## IGHV3-43 Immunoglobulin heavy variable 3-43 in Homo sapiens [A0A0B4J1X8]

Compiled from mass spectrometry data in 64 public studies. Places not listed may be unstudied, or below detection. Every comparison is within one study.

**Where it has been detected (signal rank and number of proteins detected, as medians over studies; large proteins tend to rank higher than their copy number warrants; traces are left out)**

- follicular fluid [#210 of 980 (1 study)]
- surgical drain fluid [#290 of 1700 (1 study)]
- drain fluid [#290 of 1500 (1 study)]
- ovary [#360 of 2300 (1 study)]
- blood serum [#200 of 400 (12 studies, middle half 160 to 230)]
- blood plasma [#210 of 440 (20 studies, middle half 170 to 240)]
- bronchoalveolar lavage fluid [#390 of 1400 (2 studies, 360 to 430)]
- tear fluid [#590 of 3000 (5 studies, 150 to 1400)]
- blood plasma (Homo sapiens with Severe acute respiratory syndrome coronavirus 2) [#200 of 290 (1 study)]
- aqueous humor [#380 of 780 (5 studies, 370 to 760)]
- cerebrospinal fluid [#660 of 1200 (5 studies, 360 to 760)]
- aortic valve [#1300 of 3800 (1 study)]
- lymph node perfusate [#920 of 1500 (1 study)]
- semen [#1100 of 1800 (1 study)]
- thoracic aorta [#3300 of 6800 (1 study)]
- colon [#3100 of 4800 (1 study)]
- pancreatic tumor [#3400 of 5700 (2 studies, 1300 to 5500)]
- colorectal tumor [#6600 of 10000 (1 study)]

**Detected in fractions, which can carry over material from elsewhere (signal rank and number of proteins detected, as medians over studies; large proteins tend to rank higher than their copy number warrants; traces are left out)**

- blood plasma, extracellular vesicles [#170 of 810 (3 studies, 66 to 200)]

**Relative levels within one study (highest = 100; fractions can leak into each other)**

- fractions of blood plasma: extracellular vesicles 100, whole 98

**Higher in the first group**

- 12 months of age vs 3 months of age [serum from infants in a mother-infant cohort]: 2.1-fold (n=22)
- reconditioning with whole blood vs decellularized [tissue-engineered human veins]: 5.5-fold (n=15)

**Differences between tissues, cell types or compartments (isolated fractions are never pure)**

- EV-rich SEC fraction vs bulk protein SEC fraction [Homo sapiens ascites]: 24-fold lower (n=12)
- extracellular vesicles vs neat plasma [Homo sapiens blood plasma]: quantified only in plasma EVs (n=2, technical repeats)